## Sus scrofa CAV1 – Caveolin-1

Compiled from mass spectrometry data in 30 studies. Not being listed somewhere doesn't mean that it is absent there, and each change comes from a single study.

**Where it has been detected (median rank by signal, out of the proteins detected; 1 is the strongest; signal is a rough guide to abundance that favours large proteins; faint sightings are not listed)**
breast: no. 45 of 2200 (1 study)
artery: no. 60 of 2100 (1 study)
muscle satellite cells: no. 120 of 2700 (1 study)
lung lower lobe: no. 150 of 3200 (1 study)
endometrium: no. 190 of 5100 (1 study)
longissimus dorsi muscle: no. 210 of 5100 (1 study)
lung upper lobe: no. 180 of 2900 (1 study)
lung: no. 230 of 4600 (1 study)
lung: no. 240 of 4200 (2 studies, 220 to 260)
right atrium: no. 300 of 5200 (1 study)
right ventricle: no. 340 of 5000 (1 study)
left atrium: no. 380 of 5200 (1 study)
skeletal muscle: no. 200 of 780 (1 study)
left ventricle: no. 510 of 5000 (1 study)
fermented sausage (Sus scrofa with Lactococcus lactis): no. 340 of 1900 (1 study)
small intestine submucosa: no. 280 of 1300 (1 study)
retina: no. 190 of 610 (1 study)
skeletal muscle (thigh): no. 350 of 1700 (1 study)
cecum: no. 520 of 3500 (1 study)
glomerulus: no. 320 of 1400 (1 study)
heart: no. 380 of 1700 (3 studies, 300 to 720)
proximal colon: no. 550 of 3500 (1 study)
skeletal muscle (upper arm): no. 390 of 1600 (1 study)
heart left ventricle: no. 500 of 2400 (2 studies, 320 to 680)
vocal fold: no. 490 of 1600 (1 study)
heart: no. 520 of 1400 (1 study)
jejunum: no. 590 of 1300 (1 study)
airway leukocytes: no. 830 of 2400 (1 study)
pancreas: no. 1400 of 6500 (2 studies, 1300 to 1500)
jejunum (Sus scrofa domesticus with Porcine epidemic diarrhea virus): no. 660 of 1300 (1 study)
triceps brachii muscle: no. 600 of 950 (1 study)
skeletal muscle: no. 830 of 1800 (4 studies, 510 to 890)
anterior pituitary cells: no. 2200 of 6400 (1 study)
kidney: no. 1700 of 3300 (1 study)
pancreatic ductal organoids: no. 5600 of 8300 (1 study)

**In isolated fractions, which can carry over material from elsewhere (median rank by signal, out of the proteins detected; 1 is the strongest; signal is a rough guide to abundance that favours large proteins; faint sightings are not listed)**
breast, decellularized extracellular matrix: no. 15 of 1300 (1 study)
esophagus, decellularized extracellular matrix: no. 17 of 93 (1 study)
artery, decellularized extracellular matrix: no. 130 of 2400 (1 study)
stomach, extracellular matrix: no. 160 of 560 (1 study)
gastric parietal cells, tubulovesicles: no. 400 of 2400 (1 study)
gastric parietal cells, stimulation-associated vesicles: no. 490 of 2400 (1 study)

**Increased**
adult pig vs piglet source tissue, in decellularized stomach extracellular matrix from pigs: quantified only in adult pig (n=3)

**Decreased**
6 months vs 0 months old, large-body Lijiang pigs, in longissimus dorsi muscle of large-body Lijiang pigs: 2.8× (n=3)
6 months vs 0 months old, small-body Lijiang pigs, in longissimus dorsi muscle of small-body Lijiang pigs: 1.8× (n=3)

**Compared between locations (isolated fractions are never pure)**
jejunum vs proximal colon, in gastrointestinal mucus of adult pig: 1.9× lower (n=3)